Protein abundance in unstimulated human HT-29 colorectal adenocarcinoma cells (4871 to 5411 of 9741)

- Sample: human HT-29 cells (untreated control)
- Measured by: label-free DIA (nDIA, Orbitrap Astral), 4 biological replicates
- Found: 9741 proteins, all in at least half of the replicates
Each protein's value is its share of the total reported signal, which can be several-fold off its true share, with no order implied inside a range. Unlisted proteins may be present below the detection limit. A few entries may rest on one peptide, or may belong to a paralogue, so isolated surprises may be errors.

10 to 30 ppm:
- Alpha- and gamma-adaptin-binding protein p34 (AAGAB)
- AP2-associated protein kinase 1 (AAK1)
- ATP-binding cassette sub-family B member 10, mitochondrial (ABCB10)
- ATP-binding cassette sub-family D member 1 (ABCD1)
- Acyl-CoA-binding domain-containing protein 6 (ACBD6)
- Lysophosphatidic acid phosphatase type 6 (ACP6)
- Activity-dependent neuroprotector homeobox protein 2 (ADNP2)
- Arf-GAP with GTPase, ANK repeat and PH domain-containing protein 1 (AGAP1)
- 1-acyl-sn-glycerol-3-phosphate acyltransferase epsilon (AGPAT5)
- Dolichyl pyrophosphate Man9GlcNAc2 alpha-1,3-glucosyltransferase (ALG6)
- Alpha-ketoglutarate-dependent dioxygenase alkB homolog 4 (ALKBH4)
- Probable RNA/DNA demethylase ALKBH6 (ALKBH6)
- Archaemetzincin-2 (AMZ2)
- Anaphase-promoting complex subunit 5 (ANAPC5)
- Ankyrin repeat and SAM domain-containing protein 4B (ANKS4B)
- Anoctamin-10 (ANO10)
- AP-4 complex subunit mu-1 (AP4M1)
- AP-4 complex subunit sigma-1 (AP4S1)
- MICOS complex subunit MIC26 (APOO)
- Aquaporin-5 (AQP5)
- ADP-ribosylation factor GTPase-activating protein 3 (ARFGAP3)
- Rho GTPase-activating protein 23 (ARHGAP23)
- Rho GTPase-activating protein 26 (ARHGAP26)
- Rho GTPase-activating protein 29 (ARHGAP29)
- Rho guanine nucleotide exchange factor 10-like protein (ARHGEF10L)
- Rho guanine nucleotide exchange factor 28 (ARHGEF28)
- E3 ubiquitin-protein ligase ARIH2 (ARIH2)
- ADP-ribosylation factor-like protein 15 (ARL15)
- ADP-ribosylation factor-like protein 5B (ARL5B)
- Isoaspartyl peptidase/L-asparaginase (ASRGL1)
- Putative Polycomb group protein ASXL2 (ASXL2)
- Phospholipid-transporting ATPase IH (ATP11A)
- Phospholipid-transporting ATPase IF (ATP11B)
- ATP synthase mitochondrial F1 complex assembly factor 2 (ATPAF2)
- Beta-1,3-galactosyltransferase 6 (B3GALT6)
- Beta-1,3-glucosyltransferase (B3GLCT)
- Beta-secretase 2 (BACE2)
- BAG family molecular chaperone regulator 5 (BAG5)
- Bromodomain adjacent to zinc finger domain protein 1A (BAZ1A)
- Bublin coiled-coil protein (BBLN)
- B-cell receptor-associated protein 29 (BCAP29)
- BCAS3 microtubule associated cell migration factor (BCAS3)
- B-cell CLL/lymphoma 9-like protein (BCL9L)
- Protein bicaudal D homolog 2 (BICD2)
- Bridging integrator 3 (BIN3)
- Biogenesis of lysosome-related organelles complex 1 subunit 4 (BLOC1S4)
- Biogenesis of lysosome-related organelles complex 1 subunit 5 (BLOC1S5)
- Bridge-like lipid transfer protein family member 3A (BLTP3A)
- BCL2/adenovirus E1B 19 kDa protein-interacting protein 3 (BNIP3)
- BCL2/adenovirus E1B 19 kDa protein-interacting protein 3-like (BNIP3L)
- Serine hydrolase BPHL (BPHL)
- BRCA1-associated protein (BRAP)
- Integrator complex assembly factor BRAT1 (BRAT1)
- Bromodomain-containing protein 7 (BRD7)
- Bromodomain-containing protein 8 (BRD8)
- BSD domain-containing protein 1 (BSDC1)
- B box and SPRY domain-containing protein (BSPRY)
- Biotinidase (BTD)
- Protein C10 (C12orf57)
- Uncharacterized protein C16orf74 (C16orf74)
- Uncharacterized protein C1orf198 (C1orf198)
- Uncharacterized protein C6orf132 (C6orf132)
- Uncharacterized protein C6orf47 (C6orf47)
- Carbonic anhydrase 12 (CA12)
- Carbonic anhydrase 13 (CA13)
- Caspase activity and apoptosis inhibitor 1 (CAAP1)
- Calmodulin-regulated spectrin-associated protein 1 (CAMSAP1)
- Adenylyl cyclase-associated protein 2 (CAP2)
- Caspase recruitment domain-containing protein 19 (CARD19)
- Caspase-2 (CASP2)
- Caspase-4 (CASP4)
- Caveolin-1 (CAV1)
- Coiled-coil domain-containing protein 117 (CCDC117)
- Coiled-coil domain-containing protein 137 (CCDC137)
- Coiled-coil domain-containing protein 152 (CCDC152)
- Coiled-coil domain-containing protein 32 (CCDC32)
- Coiled-coil domain-containing protein 83 (CCDC83)
- Protein Daple (CCDC88C)
- Coiled-coil domain-containing protein 90B, mitochondrial (CCDC90B)
- Coiled-coil domain-containing protein 9B (CCDC9B)
- C-C motif chemokine 15 (CCL15)
- G2/mitotic-specific cyclin-B2 (CCNB2)
- Complement decay-accelerating factor (CD55)
- CD99 antigen (CD99)
- Ubiquitin-conjugating enzyme E2 R1 (CDC34)
- Cdc42 effector protein 2 (CDC42EP2)
- Sororin (CDCA5)
- Cyclin-dependent kinase 13 (CDK13)
- Phosphatidate cytidylyltransferase 2 (CDS2)
- Centromere protein M (CENPM)
- Centrosomal protein of 170 kDa protein B (CEP170B)
- Ceramide synthase 6 (CERS6)
- Centrin-1 (CETN1)
- Cell growth regulator with EF hand domain protein 1 (CGREF1)
- Choline dehydrogenase, mitochondrial (CHDH)
- Rab proteins geranylgeranyltransferase component A 1 (CHM)
- Charged multivesicular body protein 2b (CHMP2B)
- Cytosolic iron-sulfur assembly component 3 (CIAO3)
- Calcium and integrin-binding protein 1 (CIB1)
- Cip1-interacting zinc finger protein (CIZ1)
- Cyclin-dependent kinases regulatory subunit 2 (CKS2)
- CLIP-associating protein 2 (CLASP2)
- Chloride channel protein ClC-Kb (CLCNKB)
- Claudin-3 (CLDN3)
- Claudin domain-containing protein 1 (CLDND1)
- Dual specificity protein kinase CLK3 (CLK3)
- Clusterin (CLU)
- C-Maf-inducing protein (CMIP)
- UMP-CMP kinase 2, mitochondrial (CMPK2)
- CCR4-NOT transcription complex subunit 8 (CNOT8)
- Collagen alpha-1(XVIII) chain (COL18A1)
- COMM domain-containing protein 8 (COMMD8)
- Coordinator of PRMT5 and differentiation stimulator (COPRS)
- Ubiquinone biosynthesis O-methyltransferase, mitochondrial (COQ3)
- NADPH-dependent 3-demethoxyubiquinone 3-hydroxylase, mitochondrial (COQ7)
- Cytochrome c oxidase assembly protein COX11, mitochondrial (COX11)
- Cytochrome c oxidase assembly protein COX16 homolog, mitochondrial (COX16)
- Copine-2 (CPNE2)
- Protein crumbs homolog 3 (CRB3)
- Protein cereblon (CRBN)
- Cytokine receptor-like factor 3 (CRLF3)
- CREB-regulated transcription coactivator 1 (CRTC1)
- CREB-regulated transcription coactivator 2 (CRTC2)
- CTD nuclear envelope phosphatase 1 (CTDNEP1)
- Carboxy-terminal domain RNA polymerase II polypeptide A small phosphatase 1 (CTDSP1)
- Cystathionine gamma-lyase (CTH)
- Copper homeostasis protein cutC homolog (CUTC)
- Cytochrome b-245 light chain (CYBA)
- Plasma membrane ascorbate-dependent reductase CYBRD1 (CYBRD1)
- Cytochrome P450 1A1 (CYP1A1)
- Disabled homolog 2-interacting protein (DAB2IP)
- Discoidin, CUB and LCCL domain-containing protein 2 (DCBLD2)
- mRNA-decapping enzyme 1A (DCP1A)
- Dynactin subunit 6 (DCTN6)
- Epithelial discoidin domain-containing receptor 1 (DDR1)
- ATP-dependent RNA helicase DDX19B (DDX19B)
- ATP-dependent RNA helicase DDX55 (DDX55)
- Sphingolipid delta(4)-desaturase/C4-monooxygenase DES2 (DEGS2)
- DENN domain-containing protein 10 (DENND10)
- DENN domain-containing protein 4C (DENND4C)
- Deoxyguanosine kinase, mitochondrial (DGUOK)
- 2-oxoadipate dehydrogenase complex component E1 (DHTKD1)
- Probable ATP-dependent RNA helicase DHX35 (DHX35)
- Probable ATP-dependent RNA helicase DHX40 (DHX40)
- Distal membrane-arm assembly complex protein 2 (DMAC2)
- DmX-like protein 1 (DMXL1)
- DnaJ homolog subfamily B member 4 (DNAJB4)
- Protein DOP1B (DOP1B)
- Protein C-mannosyl-transferase DPY19L1 (DPY19L1)
- Sister chromatid cohesion protein DCC1 (DSCC1)
- Kinetochore-associated protein DSN1 homolog (DSN1)
- Dysbindin (DTNBP1)
- tRNA-dihydrouridine(20) synthase [NAD(P)+]-like (DUS2)
- tRNA-dihydrouridine(47) synthase [NAD(P)(+)]-like (DUS3L)
- Segment polarity protein dishevelled homolog DVL-2 (DVL2)
- Segment polarity protein dishevelled homolog DVL-3 (DVL3)
- Enoyl-CoA delta isomerase 2 (ECI2)
- Evolutionarily conserved signaling intermediate in Toll pathway, mitochondrial (ECSIT)
- ER degradation-enhancing alpha-mannosidase-like protein 3 (EDEM3)
- ETS homologous factor (EHF)
- Histone-lysine N-methyltransferase EHMT1 (EHMT1)
- eIF-2-alpha kinase GCN2 (EIF2AK4)
- ETS-related transcription factor Elf-2 (ELF2)
- BRCA2-interacting transcriptional repressor EMSY (EMSY)
- Ectonucleoside triphosphate diphosphohydrolase 6 (ENTPD6)
- DNA excision repair protein ERCC-6 (ERCC6)
- Electron transfer flavoprotein-ubiquinone oxidoreductase, mitochondrial (ETFDH)
- Exonuclease 3'-5' domain-containing protein 2 (EXD2)
- Exocyst complex component 6B (EXOC6B)
- Protein FAM177A1 (FAM177A1)
- Glycosaminoglycan xylosylkinase (FAM20B)
- Phenylalanine--tRNA ligase, mitochondrial (FARS2)
- F-BAR domain only protein 2 (FCHO2)
- Ferrochelatase, mitochondrial (FECH)
- FYVE, RhoGEF and PH domain-containing protein 4 (FGD4)
- FHF complex subunit HOOK-interacting protein 1B (FHIP1B)
- Choline/ethanolamine transporter FLVCR2 (FLVCR2)
- Forkhead box protein K2 (FOXK2)
- FERM domain-containing protein 4B (FRMD4B)
- Ferritin light chain (FTL)
- N-acetylgalactosamine-6-sulfatase (GALNS)
- Polypeptide N-acetylgalactosaminyltransferase 12 (GALNT12)
- Polypeptide N-acetylgalactosaminyltransferase 3 (GALNT3)
- Galactose-1-phosphate uridylyltransferase (GALT)
- Gigaxonin (GAN)
- Guanylate-binding protein 1 (GBP1)
- Guanylate-binding protein 3 (GBP3)
- Gem-associated protein 6 (GEMIN6)
- Gem-associated protein 8 (GEMIN8)
- Ribosome-releasing factor 2, mitochondrial (GFM2)
- Glucose-induced degradation protein 8 homolog (GID8)
- DNA replication complex GINS protein SLD5 (GINS4)
- Guanine nucleotide-binding protein subunit alpha-15 (GNA15)
- Golgin subfamily A member 7 (GOLGA7)
- GON-4-like protein (GON4L)
- Integral membrane protein GPR180 (GPR180)
- Golgi pH regulator A (GPR89A/GPR89B)
- Transcription initiation factor IIA subunit 2 (GTF2A2)
- General transcription factor IIH subunit 1 (GTF2H1)
- General transcription factor IIH subunit 3 (GTF2H3)
- HAUS augmin-like complex subunit 5 (HAUS5)
- HAUS augmin-like complex subunit 6 (HAUS6)
- Histone deacetylase 3 (HDAC3)
- Guanosine-3',5'-bis(diphosphate) 3'-pyrophosphohydrolase MESH1 (HDDC3)
- HEAT repeat-containing protein 5B (HEATR5B)
- HEAT repeat-containing protein 6 (HEATR6)
- HIG1 domain family member 1A, mitochondrial (HIGD1A)
- Adenosine 5'-monophosphoramidase HINT3 (HINT3)
- Huntingtin-interacting protein 1 (HIP1)
- Biotin--protein ligase (HLCS)
- Homeobox protein Hox-B7 (HOXB7)
- BLOC-2 complex member HPS6 (HPS6)
- 3-keto-steroid reductase/17-beta-hydroxysteroid dehydrogenase 7 (HSD17B7)
- Putative heat shock protein HSP 90-alpha A4 (HSP90AA4P)
- Putative hydroxypyruvate isomerase (HYI)
- Intercellular adhesion molecule 1 (ICAM1)
- Gamma-interferon-inducible lysosomal thiol reductase (IFI30)
- Immunoglobulin superfamily member 8 (IGSF8)
- Inhibitor of nuclear factor kappa-B kinase subunit beta (IKBKB)
- Interleukin-1 receptor antagonist protein (IL1RN)
- SOSS complex subunit C (INIP)
- Inositol polyphosphate 5-phosphatase K (INPP5K)
- Integrator complex subunit 12 (INTS12)
- Integrator complex subunit 14 (INTS14)
- Integrator complex subunit 2 (INTS2)
- Integrator complex subunit 6 (INTS6)
- Dynein regulatory complex protein 11 (IQCA1)
- Ras GTPase-activating-like protein IQGAP3 (IQGAP3)
- Iron-sulfur cluster assembly 1 homolog, mitochondrial (ISCA1)
- Iron-sulfur cluster assembly 2 homolog, mitochondrial (ISCA2)
- E3 ubiquitin-protein ligase Itchy homolog (ITCH)
- Integral membrane protein 2C (ITM2C)
- Inositol-trisphosphate 3-kinase C (ITPKC)
- Protein JTB (JTB)
- KN motif and ankyrin repeat domain-containing protein 2 (KANK2)
- E3 ubiquitin-protein ligase KCMF1 (KCMF1)
- Keratinocyte-associated transmembrane protein 2 (KCT2)
- BTB/POZ domain-containing adapter for CUL3-mediated RhoA degradation protein 3 (KCTD10)
- Lysine-specific demethylase 5C (KDM5C)
- Uncharacterized protein KIAA1143 (KIAA1143)
- Putative monooxygenase p33MONOX (KIAA1191)
- Kinesin-like protein KIF14 (KIF14)
- Kinesin-like protein KIF20A (KIF20A)
- Kinesin-associated protein 3 (KIFAP3)
- Krueppel-like factor 5 (KLF5)
- Kynurenine--oxoglutarate transaminase 1 (KYAT1)
- Laminin subunit beta-3 (LAMB3)
- Laminin subunit gamma-1 (LAMC1)
- Leucine carboxyl methyltransferase 1 (LCMT1)
- Low density lipoprotein receptor adapter protein 1 (LDLRAP1)
- Leukocyte receptor cluster member 9 (LENG9)
- LIM domain-containing protein 1 (LIMD1)
- Protein lin-54 homolog (LIN54)
- Protein lin-9 homolog (LIN9)
- Lethal(2) giant larvae protein homolog 1 (LLGL1)
- Limb region 1 protein homolog (LMBR1)
- Lipase maturation factor 2 (LMF2)
- Leucine-rich repeat and calponin homology domain-containing protein 1 (LRCH1)
- Leucine-rich repeat-containing protein 41 (LRRC41)
- E3 ubiquitin-protein ligase listerin (LTN1)
- Metastasis-associated in colon cancer protein 1 (MACC1)
- Macoilin (MACO1)
- Transcription factor MafG (MAFG)
- Mannosyl-oligosaccharide 1,2-alpha-mannosidase IB (MAN1A2)
- Dual specificity mitogen-activated protein kinase kinase 4 (MAP2K4)
- Dual specificity mitogen-activated protein kinase kinase 7 (MAP2K7)
- Mitogen-activated protein kinase kinase kinase 4 (MAP3K4)
- Mitogen-activated protein kinase kinase kinase 7 (MAP3K7)
- Mitogen-activated protein kinase 4 (MAPK4)
- Microtubule-associated serine/threonine-protein kinase 2 (MAST2)
- Protein max (MAX)
- Myc-associated zinc finger protein (MAZ)
- Nucleotidyltransferase MB21D2 (MB21D2)
- Muscleblind-like protein 2 (MBNL2)
- Induced myeloid leukemia cell differentiation protein Mcl-1 (MCL1)
- Mucolipin-3 (MCOLN3)
- Mitochondrial calcium uniporter regulator 1 (MCUR1)
- NADP-dependent malic enzyme, mitochondrial (ME3)
- Mediator of RNA polymerase II transcription subunit 13-like (MED13L)
- Mediator of RNA polymerase II transcription subunit 16 (MED16)
- Mediator of RNA polymerase II transcription subunit 17 (MED17)
- Mediator of RNA polymerase II transcription subunit 18 (MED18)
- Mediator of RNA polymerase II transcription subunit 25 (MED25)
- Mediator of RNA polymerase II transcription subunit 27 (MED27)
- Mediator of RNA polymerase II transcription subunit 29 (MED29)
- Mediator of RNA polymerase II transcription subunit 4 (MED4)
- Hepatocyte growth factor receptor (MET)
- 12S rRNA N(4)-cytidine methyltransferase METTL15 (METTL15)
- Mitofusin-1 (MFN1)
- MAX gene-associated protein (MGA)
- Alpha-1,3-mannosyl-glycoprotein 2-beta-N-acetylglucosaminyltransferase (MGAT1)
- Alpha-1,3-mannosyl-glycoprotein 4-beta-N-acetylglucosaminyltransferase B (MGAT4B)
- GATOR2 complex protein MIOS (MIOS)
- MIT domain-containing protein 1 (MITD1)
- Myeloid leukemia factor 2 (MLF2)
- Protein ENL (MLLT1)
- Target of rapamycin complex subunit LST8 (MLST8)
- Methylmalonic aciduria type A protein, mitochondrial (MMAA)
- Motile sperm domain-containing protein 2 (MOSPD2)
- Mitochondrial pyruvate carrier 1 (MPC1)
- M-phase phosphoprotein 8 (MPHOSPH8)
- MAGUK p55 subfamily member 7 (MPP7)
- Myosin phosphatase Rho-interacting protein (MPRIP)
- Large ribosomal subunit protein mL55 (MRPL55)
- Small ribosomal subunit protein bS18m (MRPS18C)
- Small ribosomal subunit protein bS21m (MRPS21)
- Myocardin-related transcription factor B (MRTFB)
- Transcription termination factor 4, mitochondrial (MTERF4)
- Mitochondrial fission regulator 1-like (MTFR1L)
- Methionine synthase (MTR)
- Interferon-induced GTP-binding protein Mx2 (MX2)
- Myosin-11 (MYH11)
- Unconventional myosin-XIX (MYO19)
- Mitotic-spindle organizing protein 1 (MZT1)
- N-alpha-acetyltransferase 16, NatA auxiliary subunit (NAA16)
- NGFI-A-binding protein 2 (NAB2)
- Alpha-N-acetylgalactosaminidase (NAGA)
- Next to BRCA1 gene 1 protein (NBR1)
- Condensin-2 complex subunit G2 (NCAPG2)
- Nuclear receptor coactivator 2 (NCOA2)
- Nuclear receptor coactivator 6 (NCOA6)
- Nuclear receptor coactivator 7 (NCOA7)
- Nuclear receptor corepressor 1 (NCOR1)
- Kinetochore protein NDC80 homolog (NDC80)
- Protein NDRG2 (NDRG2)
- NADH dehydrogenase [ubiquinone] 1 alpha subcomplex subunit 1 (NDUFA1)
- Adaptin ear-binding coat-associated protein 1 (NECAP1)
- NFATC2-interacting protein (NFATC2IP)
- NF-kappa-B inhibitor beta (NFKBIB)
- Nuclear transcription factor Y subunit alpha (NFYA)
- Ephexin-1 (NGEF)
- Peptide-N(4)-(N-acetyl-beta-glucosaminyl)asparagine amidase (NGLY1)
- NF-kappa-B-activating protein (NKAP)
- Nucleolar protein 8 (NOL8)
- Nuclear respiratory factor 1 (NRF1)
- Non-structural maintenance of chromosomes element 1 homolog (NSMCE1)
- E3 SUMO-protein ligase NSE2 (NSMCE2)
- Nuclear speckle splicing regulatory protein 1 (NSRP1)
- 5-cytosine rRNA methyltransferase NSUN4 (NSUN4)
- Endonuclease III-like protein 1 (NTHL1)
- Bis(5'-nucleosyl)-tetraphosphatase [asymmetrical] (NUDT2)
- NTF2-related export protein 1 (NXT1)
- Metalloendopeptidase OMA1, mitochondrial (OMA1)
- Oxysterol-binding protein-related protein 2 (OSBPL2)
- Esterase OVCA2 (OVCA2)
- Protein kinase C and casein kinase substrate in neurons protein 3 (PACSIN3)
- Protein-arginine deiminase type-2 (PADI2)
- Protein PALS1 (PALS1)
- Protein mono-ADP-ribosyltransferase PARP12 (PARP12)
- Probable proline--tRNA ligase, mitochondrial (PARS2)
- Pre-B-cell leukemia transcription factor 2 (PBX2)
- [Pyruvate dehydrogenase (acetyl-transferring)] kinase isozyme 1, mitochondrial (PDK1)
- [Pyruvate dehydrogenase [acetyl-transferring]]-phosphatase 1, mitochondrial (PDP1)
- 3-phosphoinositide-dependent protein kinase 1 (PDPK1)
- Chronophin (PDXP)
- 6-phosphofructo-2-kinase/fructose-2,6-bisphosphatase 4 (PFKFB4)
- Phosphatase and actin regulator 4 (PHACTR4)
- Piezo-type mechanosensitive ion channel component 1 (PIEZO1)
- GPI ethanolamine phosphate transferase 3, catalytic subunit (PIGO)
- 1-phosphatidylinositol 3-phosphate 5-kinase (PIKFYVE)
- Pleckstrin homology domain-containing family A member 1 (PLEKHA1)
- Pleckstrin homology domain-containing family A member 7 (PLEKHA7)
- Pleckstrin homology domain-containing family G member 3 (PLEKHG3)
- Pleckstrin homology domain-containing family O member 2 (PLEKHO2)
- Phospholipid scramblase 3 (PLSCR3)
- Mismatch repair endonuclease PMS2 (PMS2)
- DNA polymerase epsilon catalytic subunit A (POLE)
- DNA polymerase subunit gamma-1 (POLG)
- DNA-directed RNA polymerase II subunit GRINL1A (POLR2M)
- DNA-directed RNA polymerase III subunit RPC6 (POLR3F)
- Protein O-linked-mannose beta-1,4-N-acetylglucosaminyltransferase 2 (POMGNT2)
- Protoporphyrinogen oxidase (PPOX)
- Protein phosphatase 1 regulatory subunit 37 (PPP1R37)
- Serine/threonine-protein phosphatase 4 regulatory subunit 2 (PPP4R2)
- Serine/threonine-protein phosphatase 6 regulatory subunit 2 (PPP6R2)
- Inactive tyrosine-protein kinase PRAG1 (PRAG1)
- PRKR-interacting protein 1 (PRKRIP1)
- Mitochondrial ribonuclease P catalytic subunit (PRORP)
- Proline and serine-rich protein 2 (PROSER2)
- Proteasome assembly chaperone 4 (PSMG4)
- Tyrosine-protein phosphatase non-receptor type 14 (PTPN14)
- Purine-rich element-binding protein gamma (PURG)
- Glutamyl-tRNA(Gln) amidotransferase subunit A, mitochondrial (QRSL1)
- Rab11 family-interacting protein 4 (RAB11FIP4)
- Ras-related protein Rab-7L1 (RAB29)
- GEL complex subunit OPTI (RAB5IF)
- Rab GTPase-binding effector protein 1 (RABEP1)
- Rab9 effector protein with kelch motifs (RABEPK)
- E3 ubiquitin-protein ligase RAD18 (RAD18)
- Ras-associated and pleckstrin homology domains-containing protein 1 (RAPH1)
- Ras GTPase-activating protein 4B (RASA4B)
- Ras association domain-containing protein 5 (RASSF5)
- RBBP8 N-terminal-like protein (RBBP8NL)
- Ribosomal biogenesis factor (RBIS)
- Retinol dehydrogenase 10 (RDH10)
- Receptor expression-enhancing protein 3 (REEP3)
- Riboflavin kinase (RFK)
- Chaperone Ric-8B (RIC8B)
- RAD50-interacting protein 1 (RINT1)
- Serine/threonine-protein kinase RIO2 (RIOK2)
- Ribosomal oxygenase 1 (RIOX1)
- Receptor-interacting serine/threonine-protein kinase 3 (RIPK3)
- Rho family-interacting cell polarization regulator 1 (RIPOR1)
- E3 ubiquitin-protein ligase RNF14 (RNF14)
- mRNA-capping enzyme (RNGTT)
- Ribonuclease P protein subunit p40 (RPP40)
- Pseudouridylate synthase RPUSD2 (RPUSD2)
- Ribosomal RNA processing protein 36 homolog (RRP36)
- Probable ribosome biogenesis protein RLP24 (RSL24D1)
- Serine/Arginine-related protein 53 (RSRC1)
- Arginine/serine-rich coiled-coil protein 2 (RSRC2)
- Rhotekin (RTKN)
- Histone deacetylase complex subunit SAP30 (SAP30)
- Sex comb on midleg-like protein 2 (SCML2)
- Protein SCO2 homolog, mitochondrial (SCO2)
- Protein-associating with the carboxyl-terminal domain of ezrin (SCYL3)
- Epimerase family protein SDR39U1 (SDR39U1)
- Serine dehydratase-like (SDSL)
- Selenoprotein F (SELENOF)
- Protein adenylyltransferase SelO, mitochondrial (SELENOO)
- Semaphorin-4B (SEMA4B)
- Small EDRK-rich factor 2 (SERF2)
- Vesicle transport protein SFT2C (SFT2D3)
- Sideroflexin-2 (SFXN2)
- N-sulphoglucosamine sulphohydrolase (SGSH)
- SH3 and PX domain-containing protein 2B (SH3PXD2B)
- Protein Shroom3 (SHROOM3)
- Signal-induced proliferation-associated 1-like protein 1 (SIPA1L1)
- NAD-dependent protein deacetylase sirtuin-3, mitochondrial (SIRT3)
- Solute carrier family 12 member 9 (SLC12A9)
- Mitochondrial glutathione transporter SLC25A40 (SLC25A40)
- Long-chain fatty acid transport protein 1 (SLC27A1)
- Proton-coupled zinc antiporter SLC30A5 (SLC30A5)
- Proton-coupled zinc antiporter SLC30A9, mitochondrial (SLC30A9)
- GDP-fucose transporter 1 (SLC35C1)
- Kanadaptin (SLC4A1AP)
- Sodium/myo-inositol cotransporter (SLC5A3)
- Solute carrier family 66 member 3 (SLC66A3)
- Pre-mRNA-splicing factor SLU7 (SLU7)
- Structural maintenance of chromosomes protein 5 (SMC5)
- Structural maintenance of chromosomes protein 6 (SMC6)
- Nonsense-mediated mRNA decay factor SMG8 (SMG8)
- Acid sphingomyelinase-like phosphodiesterase 3b (SMPDL3B)
- Smad nuclear-interacting protein 1 (SNIP1)
- Sorting nexin-33 (SNX33)
- Vinexin (SORBS3)
- Son of sevenless homolog 1 (SOS1)
- Spermatogenesis-associated serine-rich protein 2 (SPATS2)
- Kinetochore protein Spc25 (SPC25)
- Sphingosine kinase 2 (SPHK2)
- Protein spinster homolog 1 (SPNS1)
- SPRY domain-containing protein 7 (SPRYD7)
- Helicase SRCAP (SRCAP)
- Serum response factor-binding protein 1 (SRFBP1)
- Protein SSXT (SS18)
- Signal-transducing adaptor protein 2 (STAP2)
- Syntaxin-3 (STX3)
- Supervillin (SVIL)
- Protein SYS1 homolog (SYS1)
- Transforming acidic coiled-coil-containing protein 2 (TACC2)
- Transcription initiation factor TFIID subunit 4 (TAF4)
- Transcription initiation factor TFIID subunit 5 (TAF5)
- Transcription initiation factor TFIID subunit 6 (TAF6)
- Transcription initiation factor TFIID subunit 7 (TAF7)
- Transcription initiation factor TFIID subunit 8 (TAF8)
- Protein TANC1 (TANC1)
- Serine/threonine-protein kinase TAO2 (TAOK2)
- TBC1 domain family member 8B (TBC1D8B)
- TATA-box-binding protein (TBP)
- Thromboxane-A synthase (TBXAS1)
- Ribosome quality control complex subunit TCF25 (TCF25)
- Tyrosyl-DNA phosphodiesterase 2 (TDP2)
- Testis-expressed protein 2 (TEX2)
- Testis-expressed protein 30 (TEX30)
- Thrombospondin-1 (THBS1)
- Mitochondrial import inner membrane translocase subunit Tim17-B (TIMM17B)
- Mitochondrial import inner membrane translocase subunit Tim22 (TIMM22)
- Mitochondrial import inner membrane translocase subunit Tim8 B (TIMM8B)
- TLE family member 5 (TLE5)
- Bax inhibitor 1 (TMBIM6)
- Voltage-gated chloride channel TMC4 (TMC4)
- Transmembrane channel-like protein 6 (TMC6)
- Protein TMED8 (TMED8)
- Transmembrane protein 131 (TMEM131)
- Transmembrane protein 178B (TMEM178B)
- Transmembrane protein 192 (TMEM192)
- Transmembrane protein 45B (TMEM45B)
- Mechanosensitive cation channel TMEM63B (TMEM63B)
- DGAT1/2-independent enzyme synthesizing storage lipids (TMEM68)
- Thiol S-methyltransferase TMT1B (TMT1B)
- Tumor necrosis factor receptor superfamily member 10B (TNFRSF10B)
- Protein Tob1 (TOB1)
- DNA topoisomerase 3-beta-1 (TOP3B)
- Tumor protein p63-regulated gene 1-like protein (TPRG1L)
- Trafficking protein particle complex subunit 12 (TRAPPC12)
- Tripartite motif-containing protein 16 (TRIM16)
- Tripartite motif-containing protein 2 (TRIM2)
- Transcription intermediary factor 1-alpha (TRIM24)
- Tripartite motif-containing protein 3 (TRIM3)
- E3 ubiquitin-protein ligase TRIM32 (TRIM32)
- E3 ubiquitin-protein ligase TRIM47 (TRIM47)
- Triple functional domain protein (TRIO)
- tRNA (guanine(10)-N(2))-methyltransferase TRMT11 (TRMT11)
- Tuberin (TSC2)
- Tetraspanin-1 (TSPAN1)
- 18S rRNA aminocarboxypropyltransferase (TSR3)
- Tetratricopeptide repeat protein 19, mitochondrial (TTC19)
- Dual specificity protein kinase TTK (TTK)
- Titin (TTN)
- Terminal uridylyltransferase 7 (TUT7)
- Thioredoxin, mitochondrial (TXN2)
- Thioredoxin domain-containing protein 15 (TXNDC15)
- Thioredoxin-like protein 4A (TXNL4A)
- tRNA wybutosine-synthesizing protein 5 (TYW5)
- Ubiquitin-associated domain-containing protein 1 (UBAC1)
- Ubiquitin-associated protein 1 (UBAP1)
- Ubiquitin-associated protein 2 (UBAP2)
- Ubiquitin-conjugating enzyme E2 D1 (UBE2D1)
- Ubiquitin-conjugating enzyme E2 G2 (UBE2G2)
- Ubiquitin-conjugating enzyme E2 J1 (UBE2J1)
- Upstream-binding protein 1 (UBP1)
- Ubiquitin-conjugating enzyme E2 variant 3 (UEVLD)
- Protein unc-13 homolog D (UNC13D)
- Harmonin (USH1C)
- Ubiquitin carboxyl-terminal hydrolase 28 (USP28)
- Ubiquitin carboxyl-terminal hydrolase 34 (USP34)
- Ubiquitin carboxyl-terminal hydrolase 36 (USP36)
- rRNA-processing protein UTP23 homolog (UTP23)
- Vesicle-associated membrane protein 5 (VAMP5)
- Vacuolar protein sorting-associated protein 41 homolog (VPS41)
- Vacuolar protein sorting-associated protein 72 homolog (VPS72)
- WD repeat-containing protein 37 (WDR37)
- WD repeat domain phosphoinositide-interacting protein 4 (WDR45)
- Palmitoyltransferase ZDHHC20 (ZDHHC20)
- Zinc finger CCCH-type with G patch domain-containing protein (ZGPAT)
- Zinc finger matrin-type protein 2 (ZMAT2)
- Zinc finger protein 148 (ZNF148)
- Zinc finger protein 24 (ZNF24)
- Zinc finger protein 280C (ZNF280C)
- Zinc finger protein 593 (ZNF593)
- Zinc finger protein 804B (ZNF804B)